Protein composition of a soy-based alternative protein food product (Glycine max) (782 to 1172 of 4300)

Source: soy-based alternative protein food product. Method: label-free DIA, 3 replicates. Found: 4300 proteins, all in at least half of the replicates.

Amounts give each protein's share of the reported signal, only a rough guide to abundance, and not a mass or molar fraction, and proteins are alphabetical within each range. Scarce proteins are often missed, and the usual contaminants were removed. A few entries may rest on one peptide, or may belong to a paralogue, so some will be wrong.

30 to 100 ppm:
* phosphoglucomutase (alpha-D-glucose-1,6-bisphosphate-dependent) (A0A0R0EDW0)
* Nucleosome assembly protein (A0A0R0FHA5)
* Pyruvate dehydrogenase E1 component subunit beta (A0A0R0G869)
* ubiquitinyl hydrolase 1 (A0A0R0G928)
* 14-3-3 domain-containing protein (A0A0R0GRY6)
* Serine hydroxymethyltransferase (A0A0R0H289)
* Aquaporin PIP2-5 (A0A0R0H6W8)
* Starch synthase, chloroplastic/amyloplastic (A0A0R0HV03)
* Plant phospholipase-like protein (A0A0R0I712)
* NAD(P)-binding domain-containing protein (A0A0R0JAM3)
* Puromycin-sensitive aminopeptidase (A0A0R0K5H8)
* Gal_mutarotas_2 domain-containing protein (A0A0R0K7N5)
* Uncharacterized protein (A0A0R4J467)
* Serine hydroxymethyltransferase (A0A0R4J574)
* Uncharacterized protein (A0A0R4J5M7)
* Aspartate aminotransferase (AAT)
* Probable aldo-keto reductase 1 (AKR1)
* Delta-1-pyrroline-5-carboxylate synthase (ALDH18B2)
* Aldehyde dehydrogenase domain-containing protein (ALDH2B8)
* Succinate-semialdehyde dehydrogenase (ALDH5F2)
* ER-binding immunoglobulin protein BIP2 (BIP2)
* OB domain-containing protein (C6SVH4)
* Prefoldin subunit 2 (C6SVP2)
* V-type proton ATPase subunit G (C6SWV2)
* 10 kDa chaperonin (C6SXN0)
* Cytochrome c domain-containing protein (C6SZC5)
* Early nodulin-93 (C6T1X7)
* Uncharacterized protein (C6TGI0)
* BAG domain-containing protein (CBP)
* Coatomer subunit epsilon (cope1)
* Peptidyl-prolyl cis-trans isomerase (CYP23)
* DHAR class glutathione S-transferase (DHAR3)
* Translation elongation factor EF1B beta/delta subunit guanine nucleotide exchange domain-containing protein (ELF1B)
* Glucose-6-phosphate 1-dehydrogenase (G6PDH2)
* UTP--glucose-1-phosphate uridylyltransferase (GLYMA_02G241100)
* PPM-type phosphatase domain-containing protein (GLYMA_08G081400)
* Serine hydroxymethyltransferase (GLYMA_08G108900)
* Uncharacterized protein (GLYMA_11G122700)
* Uncharacterized protein (GLYMA_13G061100)
* dihydroxy-acid dehydratase (GLYMA_13G207900)
* Glutathione synthetase (GLYMA_19G237700)
* 10 kDa chaperonin (GLYMA_20G017200)
* glutathione transferase (GSTU41)
* homogentisate 1,2-dioxygenase (HGO1)
* SHSP domain-containing protein (HSP23.9)
* Histidine kinase/HSP90-like ATPase domain-containing protein (HSP90A2)
* Fibrillarin (I1JXQ3)
* Bifunctional inhibitor/plant lipid transfer protein/seed storage helical domain-containing protein (I1K2Q8)
* Wound-induced basic protein (I1KZ37)
* phosphoribosylamine--glycine ligase (I1LBE7)
* Dolichyl-diphosphooligosaccharide--protein glycosyltransferase 48 kDa subunit (I1LJG4)
* 3-oxoacyl-[acyl-carrier-protein] reductase (I1LNB1)
* Knottin scorpion toxin-like domain-containing protein (I1M395)
* Superoxide dismutase (LOC100101896)
* Histone H2A (LOC100305465)
* Ribosomal_L22e domain-containing protein (LOC100305556)
* Phytocyanin domain-containing protein (LOC100305787)
* 60S ribosomal protein L11 (LOC100305912)
* Ribosomal protein L35A (LOC100305958)
* Acireductone dioxygenase (LOC100306042)
* ATP synthase subunit d, mitochondrial (LOC100306184)
* 40S ribosomal protein S18 (LOC100306474)
* DUF985 domain-containing protein (LOC100306492)
* Band 7 domain-containing protein (LOC100306559)
* 60S ribosomal protein L31 (LOC100499742)
* 40S ribosomal protein S7 (LOC100499757)
* Peptide-methionine (R)-S-oxide reductase (LOC100499893)
* Ribosomal L28e/Mak16 domain-containing protein (LOC100499921)
* Ribosomal_L22e domain-containing protein (LOC100499952)
* Glutathione peroxidase (LOC100500036)
* 60S ribosomal protein L18a (LOC100500108)
* Imidazole glycerol phosphate synthase hisHF (LOC100500353)
* Thioredoxin domain-containing protein (LOC100500609)
* Proteasome subunit beta (LOC100527027)
* EF-hand domain-containing protein (LOC100527568)
* Enoyl reductase (ER) domain-containing protein (LOC100775182)
* 60S ribosomal protein L7a (LOC100775472)
* Aldose 1-epimerase (LOC100776238)
* Elongation factor 1-alpha (LOC100776330)
* Translocon-associated protein subunit alpha (LOC100777232)
* Uncharacterized protein (LOC100777928)
* DEAD-box ATP-dependent RNA helicase 38 (LOC100778091)
* Ig-like domain-containing protein (LOC100778196)
* 2-hydroxyacyl-CoA lyase (LOC100778257)
* Peptidase A1 domain-containing protein (LOC100779619)
* Prohibitin (LOC100779966)
* Citrate synthase (LOC100781418)
* 11-oxo-beta-amyrin 30-oxidase (LOC100781923)
* WPP domain-containing protein (LOC100782080)
* Aconitase A/isopropylmalate dehydratase small subunit swivel domain-containing protein (LOC100782688)
* Translation initiation factor IF2/IF5 domain-containing protein (LOC100783618)
* UDP-arabinopyranose mutase (LOC100783948)
* Ribosomal protein L6 N-terminal domain-containing protein (LOC100784101)
* Tubulin beta chain (LOC100784236)
* Annexin (LOC100784424)
* DEAD-box ATP-dependent RNA helicase 38 (LOC100784739)
* Thioredoxin domain-containing protein (LOC100784787)
* Uncharacterized protein (LOC100785544)
* BAG domain-containing protein (LOC100786683)
* RRM domain-containing protein (LOC100786882)
* T-complex protein 1 subunit delta (LOC100786888)
* Glycosyltransferase (LOC100787483)
* Late embryogenesis abundant protein (LOC100787615)
* AAA+ ATPase domain-containing protein (LOC100788475)
* DUF3700 domain-containing protein (LOC100789239)
* Cytochrome c domain-containing protein (LOC100789781)
* Glyceraldehyde-3-phosphate dehydrogenase (LOC100789951)
* Pyruvate kinase (LOC100790371)
* 26S proteasome non-ATPase regulatory subunit 1 homolog (LOC100790425)
* glutamate-1-semialdehyde 2,1-aminomutase (LOC100790574)
* asparagine--tRNA ligase (LOC100790605)
* Enoyl reductase (ER) domain-containing protein (LOC100790762)
* Ribosomal protein L18e/L15P domain-containing protein (LOC100791657)
* UBX domain-containing protein (LOC100792095)
* Adenylosuccinate synthetase, chloroplastic (LOC100792329)
* aspartate-semialdehyde dehydrogenase (LOC100793061)
* Ubiquitin-like domain-containing protein (LOC100794152)
* UBA domain-containing protein (LOC100794687)
* CCT-beta (LOC100794780)
* Oleosin (LOC100794783)
* ornithine carbamoyltransferase (LOC100796780)
* M20_dimer domain-containing protein (LOC100797579)
* Uncharacterized protein (LOC100797752)
* Alpha-mannosidase (LOC100798150)
* dihydrolipoyllysine-residue succinyltransferase (LOC100799149)
* Alpha-MPP (LOC100799274)
* SHSP domain-containing protein (LOC100799280)
* Pyruvate kinase (LOC100799747)
* Enoyl reductase (ER) domain-containing protein (LOC100799923)
* Diphosphomevalonate decarboxylase (LOC100800990)
* RRM domain-containing protein (LOC100801562)
* ATP-dependent 6-phosphofructokinase (LOC100803139)
* Dihydrolipoyl dehydrogenase (LOC100803176)
* Aminotransferase class I/classII domain-containing protein (LOC100803887)
* Peroxidase (LOC100804829)
* Short-chain dehydrogenase/reductase (LOC100804943)
* Eukaryotic translation initiation factor 3 subunit C (LOC100805203)
* Uncharacterized protein (LOC100805775)
* serine--tRNA ligase (LOC100806082)
* NAD-dependent epimerase/dehydratase domain-containing protein (LOC100806281)
* Peptidase A1 domain-containing protein (LOC100807221)
* Glyceraldehyde-3-phosphate dehydrogenase (LOC100807342)
* Proteasome subunit beta (LOC100808133)
* Uncharacterized protein (LOC100808144)
* DUF4149 domain-containing protein (LOC100808861)
* Aconitase A/isopropylmalate dehydratase small subunit swivel domain-containing protein (LOC100809737)
* Ribosomal protein L15 (LOC100810310)
* PCI domain-containing protein (LOC100810692)
* 3-deoxy-8-phosphooctulonate synthase (LOC100810842)
* Thioredoxin domain-containing protein (LOC100811253)
* AB hydrolase-1 domain-containing protein (LOC100811690)
* Enoyl reductase (ER) domain-containing protein (LOC100811802)
* ATP synthase 24 kDa subunit, mitochondrial (LOC100811840)
* Fibronectin type III-like domain-containing protein (LOC100812757)
* Dihydrolipoamide acetyltransferase component of pyruvate dehydrogenase complex (LOC100813087)
* SHSP domain-containing protein (LOC100813153)
* Epimerase domain-containing protein (LOC100813467)
* Non-specific lipid-transfer protein (LOC100814135)
* Ubiquitin receptor RAD23 (LOC100814162)
* PCI domain-containing protein (LOC100814379)
* VWFA domain-containing protein (LOC100814594)
* Peptidase M20 dimerisation domain-containing protein (LOC100814676)
* aspartate-semialdehyde dehydrogenase (LOC100814757)
* Succinate dehydrogenase [ubiquinone] iron-sulfur subunit, mitochondrial (LOC100815377)
* L-ascorbate oxidase homolog (LOC100815570)
* Mannose-6-phosphate isomerase (LOC100815644)
* Uncharacterized protein (LOC100816111)
* Glycoside hydrolase family 31 N-terminal domain-containing protein (LOC100817168)
* ATP phosphoribosyltransferase (LOC100817490)
* Ribosomal protein L18e/L15P domain-containing protein (LOC100817971)
* ADP/ATP translocase (LOC100818408)
* UDP-glucuronate decarboxylase (LOC100819843)
* EF-hand domain-containing protein (LOC100820516)
* Pyruvate kinase, cytosolic isozyme (Q42806)
* Cysteine proteinase inhibitor (R1)
* Guanine nucleotide regulatory protein (RAB2)
* Clp R domain-containing protein (SB100)

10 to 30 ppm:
* GST C-terminal domain-containing protein (A0A0R0E6P5)
* Enoyl-CoA hydratase (A0A0R0F719)
* Uncharacterized protein (A0A0R0FJ21)
* Uncharacterized protein (A0A0R0GAK0)
* E1 ubiquitin-activating enzyme (A0A0R0GFI8)
* 3-isopropylmalate dehydratase (A0A0R0GG96)
* GTD-binding domain-containing protein (A0A0R0GM91)
* Isopropylmalate dehydrogenase-like domain-containing protein (A0A0R0HDX9)
* Dynein light chain (A0A0R0I3M6)
* Peptidase M20 dimerisation domain-containing protein (A0A0R0IPU2)
* ATP-dependent (S)-NAD(P)H-hydrate dehydratase (A0A0R0J8D7)
* RNA helicase (A0A0R0JVZ4)
* Peptidase C1A papain C-terminal domain-containing protein (A0A0R0K177)
* Polyadenylate-binding protein (A0A0R0K3K3)
* NADP-dependent oxidoreductase domain-containing protein (A0A0R0L903)
* adenine phosphoribosyltransferase (A0A0R4J332)
* Acyl carrier protein (C6SW27)
* Small ubiquitin-related modifier (C6SWA7)
* Programmed cell death protein 5 (C6SWC1)
* Ubiquitin-fold modifier 1 (C6SXP4)
* MD-2-related lipid-recognition domain-containing protein (C6SXR8)
* DM2 domain-containing protein (C6SYE2)
* 60S ribosomal protein L35 (C6T078)
* Uncharacterized protein (C6TAW8)
* 40S ribosomal protein S30 (C6TEP1)
* Cytochrome b-c1 complex subunit Rieske, mitochondrial (C6THW5)
* Auxin-repressed protein (C6TKV0)
* T-complex protein 1 subunit delta (CCT-D)
* EF1Bgamma class glutathione S-transferase (EF1BGAMMA4)
* Gibberellin-regulated protein 12 (GASA12)
* Gibberellin-regulated protein 17 (GASA17)
* Lactoylglutathione lyase (GLXI)
* Co-chaperone protein p23 (GLYMA_03G213800)
* Nucleoid-associated protein (GLYMA_06G225800)
* Puromycin-sensitive aminopeptidase (GLYMA_08G015900)
* tripeptidyl-peptidase II (GLYMA_09G137200)
* CBM20 domain-containing protein (GLYMA_10G298000)
* Ancestral coatomer element 1 Sec16/Sec31 domain-containing protein (GLYMA_12G010300)
* peptidylprolyl isomerase (GLYMA_13G258500)
* Nucleoplasmin-like domain-containing protein (GLYMA_13G319500)
* Low-temperature-induced 65 kDa protein (GLYMA_16G192000)
* Chloroplast RNA binding protein (GLYMA_17G125700)
* Enoyl reductase (ER) domain-containing protein (GLYMA_18G298200)
* Heat shock protein 82 (GLYMA_19G098200)
* HMA domain-containing protein (GLYMA_20G187100)
* Protein disufide isomerase-like protein (Gm pdis-1a)
* mannose-1-phosphate guanylyltransferase (GMP1)
* glutathione transferase (GST)
* 2-hydroxyisoflavanone dehydratase (HIDH)
* HSP90-2 (HSP90-2)
* ATP-dependent Clp protease proteolytic subunit (I1JBF6)
* 40S ribosomal protein S17 (I1JGK9)
* Cytochrome b-c1 complex subunit 8 (I1JHN5)
* Ubiquitin thioesterase OTU (I1JJ97)
* C3H1-type domain-containing protein (I1JNK1)
* Eukaryotic translation initiation factor 3 subunit A (I1JPD4)
* Cytochrome b5 heme-binding domain-containing protein (I1JYL5)
* Protein kinase domain-containing protein (I1K1I0)
* Acetyltransferase component of pyruvate dehydrogenase complex (I1KH71)
* Dolichyl-diphosphooligosaccharide--protein glycosyltransferase subunit 2 (I1L8E9)
* Ricin B lectin domain-containing protein (I1N859)
* N-acyl-aliphatic-L-amino acid amidohydrolase (I1NCV4)
* Leghemoglobin 2 (LB2)
* Histidine kinase/HSP90-like ATPase domain-containing protein (LOC100194422)
* Ribosomal protein L15 (LOC100305473)
* Uncharacterized protein (LOC100305508)
* Uncharacterized protein (LOC100305533)
* Ribosomal protein L18e/L15P domain-containing protein (LOC100306301)
* DUF538 family protein (LOC100306660)
* TCTP domain-containing protein (LOC100499679)
* Embryo-specific protein ATS3B (LOC100499692)
* 40S ribosomal protein S19 (LOC100499800)
* 40S ribosomal protein S26 (LOC100499862)
* 40S ribosomal protein S21 (LOC100499937)
* Ras-related protein RABA2a (LOC100499980)
* SHSP domain-containing protein (LOC100500319)
* Uncharacterized protein (LOC100526984)
* 40S ribosomal protein S17 (LOC100527036)
* Ribosomal protein L19 (LOC100527275)
* Tonoplast intrinsic protein (LOC100527509)
* Fructose-bisphosphate aldolase (LOC100527532)
* ATP synthase subunit e, mitochondrial (LOC100527703)
* Ribosomal protein L18e/L15P domain-containing protein (LOC100527895)
* SHSP domain-containing protein (LOC100527912)
* Nitrogen regulatory protein P-II (LOC100775624)
* eRF1 domain-containing protein (LOC100775731)
* Ubiquinone biosynthesis protein (LOC100775943)
* Phi-1-like phosphate-induced protein (LOC100776258)
* Prolyl endopeptidase (LOC100776544)
* Cell division cycle protein 48 homolog (LOC100776762)
* Eukaryotic translation initiation factor 3 subunit G (LOC100776807)
* Beta-hexosaminidase (LOC100776871)
* Aspartyl aminopeptidase (LOC100776903)
* GH18 domain-containing protein (LOC100777663)
* Glutaredoxin domain-containing protein (LOC100777703)
* Uncharacterized protein (LOC100777972)
* Coatomer subunit delta (LOC100778815)
* Oleosin (LOC100779242)
* Phosphoserine aminotransferase (LOC100779355)
* NAD(+) diphosphatase (LOC100780473)
* ATP synthase F1 complex delta/epsilon subunit N-terminal domain-containing protein (LOC100780778)
* dolichyl-diphosphooligosaccharide--protein glycotransferase (LOC100780916)
* Isopropylmalate dehydrogenase-like domain-containing protein (LOC100781465)
* Aldose 1-epimerase (LOC100781853)
* Uncharacterized protein (LOC100782137)
* K Homology domain-containing protein (LOC100782717)
* RRM domain-containing protein (LOC100782808)
* Malate synthase (LOC100782820)
* AbfB domain-containing protein (LOC100783150)
* Alcohol dehydrogenase (LOC100783318)
* AAA+ ATPase domain-containing protein (LOC100783650)
* Uncharacterized protein (LOC100783725)
* DUF3700 domain-containing protein (LOC100783727)
* STI1/HOP DP domain-containing protein (LOC100784610)
* 60S ribosomal protein L36 (LOC100785591)
* Lysine--tRNA ligase (LOC100785660)
* Clathrin heavy chain (LOC100786617)
* tryptophan--tRNA ligase (LOC100787194)
* Heat shock 70 kDa protein (LOC100788531)
* NADH dehydrogenase [ubiquinone] 1 alpha subcomplex subunit 13 (LOC100789133)
* Coatomer subunit gamma (LOC100789362)
* Glutamate dehydrogenase (LOC100789509)
* Kunitz trypsin inhibitor (LOC100789630)
* AB hydrolase-1 domain-containing protein (LOC100790275)
* 50S ribosomal protein L4, chloroplastic (LOC100790380)
* indole-3-glycerol-phosphate synthase (LOC100790882)
* Succinate--CoA ligase (LOC100790952)
* Signal recognition particle subunit SRP72 (LOC100791472)
* DJ-1/PfpI domain-containing protein (LOC100791599)
* Cytochrome b5 heme-binding domain-containing protein (LOC100791779)
* CN hydrolase domain-containing protein (LOC100792563)
* NADP-dependent oxidoreductase domain-containing protein (LOC100792657)
* ribose-5-phosphate isomerase (LOC100792666)
* PCI domain-containing protein (LOC100793480)
* Cytochrome c oxidase subunit (LOC100794661)
* WD_REPEATS_REGION domain-containing protein (LOC100794696)
* Proteasome subunit alpha type (LOC100796147)
* acetylornithine transaminase (LOC100797501)
* DUF3700 domain-containing protein (LOC100798222)
* Uncharacterized protein (LOC100798498)
* Aldose 1-epimerase (LOC100798975)
* HMA domain-containing protein (LOC100799342)
* ATP synthase F1 complex delta/epsilon subunit N-terminal domain-containing protein (LOC100799603)
* Aminomethyltransferase (LOC100800509)
* 60S ribosomal protein L17-2 (LOC100800781)
* Pyrophosphate--fructose 6-phosphate 1-phosphotransferase subunit alpha (LOC100800863)
* WIT1/2 N-terminal helical bundle domain-containing protein (LOC100801514)
* Semialdehyde dehydrogenase NAD-binding domain-containing protein (LOC100801527)
* Short-chain dehydrogenase/reductase (LOC100801677)
* NADP-dependent oxidoreductase domain-containing protein (LOC100801791)
* NADH dehydrogenase [ubiquinone] iron-sulfur protein 1, mitochondrial (LOC100802040)
* Proteasome subunit alpha type (LOC100803124)
* Galactokinase (LOC100803230)
* Ribosomal protein S7 domain-containing protein (LOC100803239)
* HTH cro/C1-type domain-containing protein (LOC100804567)
* NAD(P)H dehydrogenase (quinone) (LOC100805113)
* Importin N-terminal domain-containing protein (LOC100805445)
* UBC core domain-containing protein (LOC100805631)
* Alpha-N-acetylglucosaminidase (LOC100805725)
* DUF6817 domain-containing protein (LOC100806152)
* VARLMGL domain-containing protein (LOC100806287)
* tyrosine--tRNA ligase (LOC100806939)
* Uridine 5'-monophosphate synthase (LOC100807008)
* phosphoenolpyruvate carboxylase (LOC100807407)
* Hyaluronan/mRNA-binding protein domain-containing protein (LOC100807657)
* Peptidase M1 leukotriene A4 hydrolase/aminopeptidase C-terminal domain-containing protein (LOC100807911)
* Alpha-xylosidase 1 (LOC100808526)
* Band 7 domain-containing protein (LOC100809006)
* SMP-30/Gluconolactonase/LRE-like region domain-containing protein (LOC100809270)
* glutamate--tRNA ligase (LOC100809656)
* Little protein 1 (LOC100810219)
* Calnexin (LOC100810595)
* Reticulon-like protein (LOC100811024)
* Uncharacterized protein (LOC100811209)
* Polyadenylate-binding protein (LOC100811385)
* Eukaryotic translation initiation factor 3 subunit F (LOC100811797)
* GRAM domain-containing protein (LOC100811963)
* Protein kinase domain-containing protein (LOC100812259)
* AB hydrolase-1 domain-containing protein (LOC100812544)
* threonine--tRNA ligase (LOC100812652)
* 40S ribosomal protein S8 (LOC100813170)
* Uncharacterized protein (LOC100813263)
* Ribosomal protein L30 ferredoxin-like fold domain-containing protein (LOC100813342)
* CS domain-containing protein (LOC100813799)
* Tryptophan synthase beta chain-like PALP domain-containing protein (LOC100815229)
* Cysteine synthase (LOC100815330)
* MPN domain-containing protein (LOC100815353)
* TATA-binding protein interacting (TIP20) domain-containing protein (LOC100816200)
* PdxS/SNZ N-terminal domain-containing protein (LOC100816306)
* NAD_binding_2 domain-containing protein (LOC100816810)
* Eukaryotic translation initiation factor 3 subunit B (LOC100817394)
* SOUL heme-binding family protein (LOC100817967)
* Ubiquitin receptor RAD23 (LOC100818012)
* Late embryogenesis abundant protein (LOC100819278)
* DapB_N domain-containing protein (LOC100819889)
* Endoplasmic reticulum transmembrane protein (LOC100820199)
* RuvB-like helicase (LOC102659805)
* V-type proton ATPase subunit E (LOC111064655)
* SHSP domain-containing protein (LOC111240470)
* Uncharacterized protein (LOC121173094)
* HMA domain-containing protein (LOC547569)
* Ferritin (LOC547698)
* pyridoxal kinase (LOC732558)
* Biotin carboxylase (O23960)
* Vacuolar-processing enzyme (P49045)
* Protein disulfide isomerase S-2 (PDIS-2)
* Uncharacterized protein (PIP2-8)
* Seed maturation protein PM37 (PM37)
* Defensin-like protein (Q07502)
* 14-3-3 domain-containing protein (SGF14L)
* Galactinol--sucrose galactosyltransferase (STS)
* Lipoxygenase (VLXB)
* WBb98N11.7 protein (WBb98N11.7)
* chitinase (WIN)